Gamma-hydroxybutyric acid

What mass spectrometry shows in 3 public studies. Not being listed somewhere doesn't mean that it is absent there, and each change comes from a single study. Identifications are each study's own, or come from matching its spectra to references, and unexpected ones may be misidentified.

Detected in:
gastrocnemius muscle (Mus musculus)	1 study
blood serum (Mus musculus)	1 study
skeletal muscle (Mus musculus)	1 study
heart (Rattus norvegicus)	1 study